Title: thiG (Thiazole synthase), Pseudomonas putida

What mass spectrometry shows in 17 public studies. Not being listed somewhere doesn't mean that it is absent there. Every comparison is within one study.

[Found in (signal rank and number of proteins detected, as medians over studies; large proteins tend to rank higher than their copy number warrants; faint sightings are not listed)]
cultured cells; rank 560 of 2000 (16 studies, middle half 520 to 600)

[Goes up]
2-aminoethylphosphonate as sole phosphorus source vs low phosphate, in membrane-enriched fraction of cultured Pseudomonas putida BIRD-1 ΔaepXVW mutant cells: 5.2-fold (n=3)
CRISPRi PP_0368+PP_0528+PP_0812 vs control strain, in Pseudomonas putida KT2440 CRISPRi strains engineered for isoprenol production: 1.5-fold (n=3)

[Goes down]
48 h vs 8 h in deepwell plates, in Pseudomonas putida KT2440 engineered strain 2595: 3.2-fold (n=3)